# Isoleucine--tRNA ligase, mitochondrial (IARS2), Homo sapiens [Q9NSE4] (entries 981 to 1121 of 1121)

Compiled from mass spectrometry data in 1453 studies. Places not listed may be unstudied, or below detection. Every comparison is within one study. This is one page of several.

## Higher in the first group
  human iPSC-derived NGN2-induced glial-free excitatory neurons (igNeurons) differentiated from iPSCs; day 40 neurons vs undifferentiated iPSCs: 2.7× (n=3)
  human iPSC-derived cells carrying doxycycline-inducible NGN2, cultured feeder-free; day 7 of neuronal induction vs undifferentiated iPSCs: 1.9× (n=3)
  human iPSC-derived cells carrying doxycycline-inducible NGN2, cultured feeder-free; day 14 of neuronal induction vs undifferentiated iPSCs: 2.2× (n=3)
  human iPSC-derived cardiomyocytes; day 60 vs day 5 of maturation, wild type: 5.1× (n=3)
  human iPSC-derived cardiomyocytes; day 60 vs day 5 of maturation, cTnC D65A mutant: 5.5× (n=3)
  human induced pluripotent stem cells differentiated into keratinocytes in culture; day 17 of differentiation vs day 0: 2.3× (n=5)
  human KOLF2.1J iPSCs differentiated into neurons in culture; day 7 of neuronal differentiation vs undifferentiated iPSCs: 1.5× (n=5)
  human KOLF2.1J iPSCs differentiated into neurons in culture; day 10 of neuronal differentiation vs undifferentiated iPSCs: 2.1× (n=5)
  human KOLF2.1J iPSCs differentiated into neurons in culture; day 14 of neuronal differentiation vs undifferentiated iPSCs: 2× (n=5)
  human KOLF2.1J iPSCs differentiated into neurons in culture; day 21 of neuronal differentiation vs undifferentiated iPSCs: 2.2× (n=5)
  human KOLF2.1J iPSCs differentiated into neurons in culture; day 28 of neuronal differentiation vs undifferentiated iPSCs: 2.5× (n=5)
  human NGN3-inducible iPSC-derived neurons (NGN3m line) differentiated in culture; day 5 vs day 0 of doxycycline-induced NGN3 differentiation: 1.7× (n=3)
  human NGN3-inducible iPSC-derived neurons (NGN3m line) differentiated in culture; day 5 vs day 3 of doxycycline-induced NGN3 differentiation: 1.7× (n=3)
  human Ff-I01 iPSCs differentiated into hepatocyte-like cells in 2D culture; day 11 of differentiation vs day 0 iPSCs: 1.6× (n=3)
  human Ff-I01 iPSCs differentiated into hepatocyte-like cells in 2D culture; day 13 of differentiation vs day 0 iPSCs: 2.1× (n=3)
  human Ff-I01 iPSCs differentiated into hepatocyte-like cells in 2D culture; day 17 of differentiation vs day 0 iPSCs: 3.9× (n=2)
  human Ff-I01 iPSCs differentiated into hepatocyte-like cells in 2D culture; day 21 of differentiation vs day 0 iPSCs: 3× (n=3)
  human K562 chronic myeloid leukemia cells and their imatinib-resistant derivative ImR; imatinib-resistant ImR vs parental K562, both drug-free: 1.3× (n=4)
  human LNCaP prostate cancer cells grown in 2D culture; apalutamide-resistant vs parental: 2× (n=3)
  human LNCaP cells; compound T (48 h) vs DMSO: 1.5× (n=3)
  human MDA-MB-231 breast cancer cells; palbociclib (7 days) vs DMSO, in serum-containing medium: 1.4× (n=2)
  human MDA-MB-231 breast cancer cells; palbociclib (7 days) vs DMSO, serum-free medium for the last 24 h: 1.5× (n=3)
  serum-free culture medium of human MDA-MB-231 breast cancer cells; palbociclib (7 days) vs DMSO: 1.5× (n=3)
  human MDA-MB-231BR breast cancer cells; Plasmax vs DMEM culture medium: quantified only in Plasmax (n=3)
  human MHH-ES-1 Ewing sarcoma cells with doxycycline-inducible EWSR1-FLI1 shRNA; doxycycline-induced EWSR1-FLI1 knockdown vs untreated: 1.5× (n=3)
  human MM.1S multiple myeloma cells; E14 (1 µM, 18 h) vs DMSO: 2× (n=4)
  pancreatic cells differentiated in vitro from human embryonic stem cell line HUES8; day 59 duct-like organoids vs day 13 pancreatic progenitors: 1.9× (n=3)
  human RC-K8 lymphoma cell clones; ZNF217 knockout vs wild type: 1.3× (n=4)
  human ReNcell neural stem cells differentiated into neurons; day 18 vs day 0 of neuronal induction, 2D culture: 1.3× (n=2)
  human ReNcell neural stem cells differentiated into neurons; day 8 vs day 0 of neuronal induction, 3D culture: 1.4× (n=2)
  human ReNcell neural stem cells differentiated into neurons; day 18 vs day 0 of neuronal induction, 3D culture: 1.6× (n=2)
  human SH-SY5Y neuroblastoma cells; retinoic acid in 10% FBS for 6 days vs undifferentiated: 1.8× (n=3)
  human SH-SY5Y neuroblastoma cells; retinoic acid then retinoic acid plus TPA in 10% FBS for 6 days vs undifferentiated: 1.7× (n=3)
  human SH-SY5Y neuroblastoma cells; differentiation for 10 days vs undifferentiated, wild type: 1.7× (n=3)
  patient-derived SU-DIPGXIII diffuse midline glioma cells; FB23-2 (8 µM, 24 h) vs DMSO: 1.7× (n=3)
  PMA-differentiated human THP-1 macrophages; MVA infection (12 h) vs mock-infected (12 h): 1.4× (n=2)
  PMA-differentiated human THP-1 macrophages; MVA infection with cytosine arabinoside (12 h) vs mock-infected (12 h): 1.3× (n=2)
  PMA-differentiated human THP-1 macrophages vs human THP-1 cells; PMA-differentiated M0 macrophages vs undifferentiated THP-1 monocytes: 1.8× (n=3)

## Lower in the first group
  ascending colon biopsies from pediatric patients; ulcerative colitis affected area vs control: 2.4× (n=30)
  ascending colon biopsies from pediatric patients; Crohn's disease affected area vs non-affected area: 1.9× (n=32)
  primary B cells isolated from human peripheral blood and cultured; EBV infection (2 days) vs uninfected: 1.5× (n=3)
  primary B cells isolated from human peripheral blood and cultured; EBV infection (4 days) vs uninfected: 1.9× (n=3)
  primary B cells isolated from human peripheral blood and cultured; EBV infection (7 days) vs uninfected: 2× (n=3)
  primary B cells isolated from human peripheral blood and cultured; EBV infection (14 days) vs uninfected: 2× (n=3)
  brain tissue from human donors; c9+FTLD-TDP vs healthy control: 3× (n=10)
  human BT-549 breast cancer cells vs human MCF-10A breast epithelial cells; BT-549 triple-negative breast cancer cells vs non-tumorigenic MCF-10A cells: 6.9× (n=9)
  engineered cardiac microtissues from human embryonic stem cell-derived cardiomyocytes and fibroblasts; hESC-macrophage engraftment vs no macrophages, day 3: 1.6× (n=7)
  brain microvessels isolated from post-mortem human cortex; development group (neonates and infants) vs children and adults: 1.9× (n=10)
  human CHLA-25 Ewing sarcoma cells with doxycycline-inducible EWSR1-ERG shRNA; doxycycline-induced EWSR1-ERG knockdown vs untreated: 2.2× (n=3)
  conditioned medium of human DiFi colorectal cancer cells; 3D bioreactor vs 2D plate culture, exomeres: 9.7× (n=3)
  conditioned medium of human DiFi colorectal cancer cells; 3D bioreactor vs 2D plate culture, supermeres: quantified only in Supermere 2D (n=3)
  primary normal human epidermal keratinocytes (NHEK) expanded in culture; UVA irradiation (7 days) vs unirradiated: 2.3× (n=3)
  human EW-3 Ewing sarcoma cells with doxycycline-inducible EWSR1-ERG shRNA; doxycycline-induced EWSR1-ERG knockdown vs untreated: 2.4× (n=3)
  frontal cortex tissue homogenates from human donors; cerebral amyloid angiopathy vs non-demented controls (Braak 0-3): 1.7× (n=5)
  hepatic progenitor cells (day 9 of differentiation) derived from human embryonic stem cells; HNF4A DNA-binding domain deletion vs wild type, at day 9: 1.6× (n=4)
  immature hepatocytes (day 16 of differentiation) derived from human embryonic stem cells; HNF4A DNA-binding domain deletion vs wild type, at day 16: 1.6× (n=4)
  human HT-1080 fibrosarcoma cells; elesclomol with CuCl2 vs vehicle (DMSO): 1.4× (n=3)
  human HT-29 colorectal adenocarcinoma cells; 50 µM mitragynine (24 h) vs DMSO vehicle: 1.6× (n=5)
  human K029A melanoma cells; chronic BRAF-inhibitor resistant vs parental, both DMSO-treated: 1.9× (n=3)
  lysosomes isolated by Lyso-IP from human K562 CRISPRi cells (total lysosomal extract); MYLIP knockdown vs non-targeting control: 1.3× (n=3)
  kidney organoids differentiated from human induced pluripotent stem cells; day 34 vs day 22 of differentiation: 1.6× (n=3)
  early-stage non-small cell lung cancer tumours; large cell neuroendocrine carcinoma vs adenocarcinoma: 1.3× (n=10)
  human MDA-MB-231 triple-negative breast cancer cells; TR-57 (150 nM, 48 h) vs DMSO vehicle: 3.6× (n=11)
  human MDA-MB-231 breast cancer cells vs human MCF-10A breast epithelial cells; MDA-MB-231 triple-negative breast cancer cells vs non-tumorigenic MCF-10A cells: 4.2× (n=9)
  WHO grade I meningioma tumour tissue from patients; formalin-fixed paraffin-embedded vs fresh frozen preservation: 2.1× (n=8)
  monocyte-derived myeloid cells from healthy human blood donors; CAF-induced MDSC vs immature dendritic cells: 1.8× (n=3)
  human RD embryonal rhabdomyosarcoma cells; STAU1 knockdown vs control: 1.5× (n=3)
  human RPE1 cells arrested in G1 with palbociclib; palbociclib alone (enlarged) vs palbociclib plus Torin1 for 6 days: 1.8× (n=3)
  proteinase K-resistant amyloid-enriched pellet from human RT4 bladder cancer cells; formic acid vs water resuspension of the pellet: 4.1× (n=3)
  human SH-SY5Y neuroblastoma cells; differentiated vs undifferentiated, wild type: 1.6× (n=3)
  formalin-fixed paraffin-embedded soft tissue sarcoma tumours from patients; leiomyosarcoma vs undifferentiated pleomorphic sarcoma: 2.3× (n=10)
  sonicate fluid from arthroplasty components removed at revision surgery from people; periprosthetic joint infection vs non-infectious arthroplasty failure: 4× (n=24)
  formalin-fixed paraffin-embedded testis biopsies from men with azoospermia; Sertoli cell only syndrome vs obstructive azoospermia with normal spermatogenesis: 1.7× (n=9)
  culture supernatant of human U937 cells; TNF plus Smac mimetic plus IDN-6556 (3 h) vs untreated: 2.2× (n=4)
  culture supernatant of human U937 cells; IDN-6556 added to TNF plus Smac mimetic (3 h): 2.4× (n=4)

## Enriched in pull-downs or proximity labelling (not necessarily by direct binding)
  anti-FLAG pull-downs from human 293GP cells; FLAG-RSK3 pull-down vs empty FLAG vector pull-down: quantified only in FLAG-RSK3 (n=3)
  anti-His pull-downs from human A549 lung carcinoma cells transfected with GFP-His-tagged constructs; NCAP-GFP-His pull-down vs GFP-His alone, both after 100 µM arsenite for 1 h: 160× (n=3)
  anti-FLAG pull-downs from human BT-12 atypical teratoid rhabdoid tumor cells; 3xFLAG-AMBRA1 pull-down vs 3xFLAG alone: quantified only in BT12 AMBRA1 (n=5)
  anti-FLAG pull-downs from human BT-12 atypical teratoid rhabdoid tumor cells; 3xFLAG-AMBRA1 pull-down vs 3xFLAG alone, both with pevonedistat: 2.3× (n=5)
  anti-FLAG pull-downs from human CHLA-06 atypical teratoid rhabdoid tumor cells; 3xFLAG-AMBRA1 pull-down vs 3xFLAG alone: quantified only in CHLA06 AMBRA1 (n=5)
  streptavidin pull-downs from sucrose-gradient fractions of human cells expressing MyrPalm-BirA*; biotin vs no biotin in MyrPalm-BirA* cells: quantified only in MyrPalm plus biotin (n=3)
  streptavidin pull-downs from sucrose-gradient fractions of human cells expressing MyrPalm-BirA* vs streptavidin pull-downs from sucrose-gradient fractions of human cells expressing BirA*; MyrPalm-BirA* with biotin vs non-targeted BirA*: quantified only in MyrPalm plus biotin (n=2)
  streptavidin pull-downs from human cultured cells expressing BirA*-Flag fusions; PHB2-BirA*-Flag pull-down vs BirA*-Flag alone: 45× (n=3)
  BioID streptavidin pull-downs of BirA*-GR from human Flp-In T-REx 293 cells vs streptavidin pull-downs of BirA* control from human Flp-In T-REx 293 cells; BirA*-GR pull-down vs BirA* alone, both with dexamethasone: 120× (n=2)
  BioID streptavidin pull-downs of BirA*-GR from human Flp-In T-REx 293 cells vs streptavidin pull-downs of BirA* control from human Flp-In T-REx 293 cells; BirA*-GR pull-down vs BirA* alone, both vehicle-treated: 7.7× (n=2)
  lysosome immunoprecipitates (LysoIP, HA-tagged) from patient-derived glioblastoma stem-like cells vs FLAG-tag control immunoprecipitates from patient-derived glioblastoma stem-like cells; HA lysosome IP vs FLAG control IP, both DMSO-treated: 2.1× (n=4)
  streptavidin pull-downs of biotinylated proteins from human HCT116 cells; BioID2-CLUH vs GFP-BioID2: quantified only in BioID2-CLUH (n=3)
  streptavidin pull-downs of biotinylated proteins from human HCT116 cells expressing endogenous miniTurbo fusions; TOM20-miniTurbo BioID vs CPT1A-miniTurbo BioID control: 26× (n=2)
  streptavidin pull-downs of biotinylated proteins from human Flp-In T-REx HEK293 cells; TurboID-SCAPER pull-down vs untagged cells, both with combretastatin A4: 3× (n=2)
  streptavidin pull-downs of biotinylated proteins from mitochondria of human HEK293 Flp-In T-REx cells expressing BirA* fusions; GTPBP8-BirA* vs mitochondrial targeting sequence-BirA* control: 3.7× (n=3)
  streptavidin pull-downs of biotinylated proteins from mitochondria of human HEK293 Flp-In T-REx cells expressing BirA* fusions; GTPBP8 S124A-BirA* vs mitochondrial targeting sequence-BirA* control: 3× (n=3)
  streptavidin pull-downs of biotin-labelled proteins from human HEK293 cells expressing mitochondrial matrix-targeted APEX2; MTS-APEX2 labelling pull-down vs negative control: 11× (n=3)
  streptavidin pull-downs of miniTurbo proximity labelling in human Flp-In T-REx 293 cells; RIPK2-miniTurbo pull-down vs GFP-miniTurbo, both DMSO: 2.7× (n=3)
  anti-HA immunoprecipitates from human HEK293 Flp-In T-REx FAM136A knockout cells grown on glucose; HA-CCDC127 pull-down vs mock, both in FAM136A knockout cells: quantified only in HA-CCDC127 (n=4)
  streptavidin pull-downs of biotinylated proteins from human HEK293 Flp-In cells expressing TurboID-RNF10 vs streptavidin pull-downs of biotinylated proteins from human HEK293 Flp-In cells expressing TurboID-eGFP; TurboID-RNF10 (24 h) pull-down vs TurboID-eGFP (6 h induction) pull-down: 2.7× (n=3)
  antibody-guided proximity-labeling pull-downs from human HEK293T cells; anti-SSBP1 antibody vs control IgG: 7.7× (n=3)
  Halo-tag affinity purifications from transiently transfected human 293T cells; Halo-SAP25 del110-119 pull-down vs Halo alone: quantified only in SAP25 del110-119 (n=3)
  anti-FLAG pull-downs from mitochondria of human HEK293T Flp-In T-REx cells; GTPBP5::FLAG pull-down vs control HEK293T FLAG pull-down: quantified only in GTPBP5::FLAG bait (n=2)
  streptavidin pull-downs from human HEK293T cell lysate; Ap3A photoaffinity probe vs control compound con-1: quantified only in Ap3A probe (n=3)
  BioID streptavidin pull-downs from human HEK293T cells; TRMT112-BirA* pull-down vs eGFP-BirA*: quantified only in TRMT112 WT (n=5)
  anti-HA pull-downs from human HEK293T AIFM1 knockout cells; AIFM1-HA pull-down vs mock: quantified only in AIFM1-HA (n=4)
  streptavidin pull-downs from methanol-fixed human HEK293T cells expressing profilin 1 variants, labelled in trans with antibody-APEX2; SunTag-tagged PFN1 C71G vs untagged PFN1 C71G: 2.3× (n=3)
  streptavidin pull-downs from K562 cell lysate; MMH2-Biotin probe pull-down vs DMSO: quantified only in MMH2-Biotin (n=4)
  streptavidin pull-downs of biotinylated proteins from human MCF-10A breast epithelial cells stably expressing BioID fusions; NEK5-BioID pull-down vs empty-vector BioID: quantified only in NEK5-BioID (n=3)
  anti-HA pull-downs from human SH-SY5Y cells stably expressing HA-FLAG-tagged proteins; HA-FLAG-CCNF pull-down vs HA-FLAG-TBC1D7 pull-down: 5.8× (n=3)

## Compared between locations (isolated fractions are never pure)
  extracellular vesicles isolated by density gradient from postmortem brain tissue of individuals with Alzheimer's disease; density fraction 7 (mitochondria-enriched EVs) vs fraction 4 (endo-lysosomal-enriched EVs): 3.2× higher (n=8)
  Homo sapiens CD4+ T cells; membrane/organelle fraction vs cytosol, resting cells: 4.8× higher (n=3)
  Homo sapiens; cultured fibroblasts vs cultured keratinocytes: 3.5× lower (n=5)
  Homo sapiens; embryonic stem cells vs foreskin fibroblasts: 1.7× lower (n=3)
  laser-capture microdissected formalin-fixed lung tissue from humans; epithelium overlying fibroblastic foci vs IPF alveoli: 1.7× higher (n=11)
  Homo sapiens; fibroblasts vs embryonic stem cells: 1.8× higher (n=3)
  laser-capture microdissected formalin-fixed lung tissue from humans; fibroblastic foci vs IPF alveoli: 1.5× lower (n=12)
  Homo sapiens; fibroblasts vs iPSCs: 1.5× higher (n=3)
  Homo sapiens foreskin fibroblasts; nuclear vs cytoplasmic fraction, mock-infected: 4.7× lower (n=3)
  Homo sapiens; tumor cell regions vs cancer-associated fibroblast regions: 2.5× higher (n=3)
  Homo sapiens HEK293F cells; nuclear fraction vs cytoplasmic fraction: 5.5× lower (n=4)
  human HEK293T cells expressing cleavable epitope-tagged REEP5; microsomes vs cell lysate: 3.1× lower (n=3)
  human HEK293T cells expressing cleavable epitope-tagged SEC61b; microsomes vs cell lysate: 4.9× lower (n=3)
  Homo sapiens; hepatic stellate cells vs hepatocytes: 3.4× lower (n=3)
  Homo sapiens; HepG2 cells vs PH5CH hepatocytes: 1.9× higher (n=3)
  Homo sapiens; HT-29 cells vs iPSCs: 1.4× higher (n=3)
  Homo sapiens; hiPS cells vs HEK293 cells, both carrying inducible KRAB-dCas9: 4.4× lower (n=3)
  extracellular vesicles from conditioned medium of human Jurkat cells; 30,000 g pellet vs 10,000 g pellet: 11× lower (n=3)
  extracellular vesicles from conditioned medium of human Jurkat cells; 100,000 g pellet vs 10,000 g pellet: 8.1× lower (n=3)
  Homo sapiens; KURAMOCHI vs NIHOVCAR3 cells: 1.9× higher (n=6)
  Homo sapiens; KURAMOCHI vs CAOV3 cells: 3× higher (n=6)
  Homo sapiens; liver sinusoidal endothelial cells vs hepatocytes: 6.5× lower (n=3)
  extracellular vesicles from human MDA-MB-231 breast cancer cells; MoVes vs small EVs: 13× higher (n=3)
  Homo sapiens; monocytes vs CD8+ T cells: 1.9× lower (n=4)
  human neural stem cells; nucleus vs whole cell input: 3.3× lower (n=4)
  human neural stem cells; nucleus vs cytosol: 4.1× lower (n=4)
  Homo sapiens; hSYN1::dTomato+ neurons vs SOX2::EGFP+ progenitors at day 60: 1.4× higher (n=3)
  Homo sapiens; hSYN1::dTomato+ neurons vs SOX2::EGFP+ progenitors at day 90: 1.4× higher (n=3)
  Homo sapiens; stroma vs tumor epithelium: 8.4× lower (n=15)
  Homo sapiens; PC3 vs 22RV1 cells, both vehicle controls in full medium: 2× higher (n=2)
  Homo sapiens; RKO cells vs iPSCs: 1.3× higher (n=3)
  Homo sapiens; SCC-25 cells vs HSC-6 cells: 1.8× lower (n=3)
  Homo sapiens; fibroblast-like synoviocytes vs mesenchymal stromal cells: 1.7× higher (n=5)
  Homo sapiens trophectoderm stem cells; extruded nanovesicles vs whole cell lysate: 3.6× higher (n=5)
  Homo sapiens trophectoderm stem cells; extracellular vesicles vs whole cell lysate: 4.5× lower (n=6)
  laser-microdissected formalin-fixed post-mortem human brain tissue; white matter vs cortex in control brain: 5.7× lower (n=3)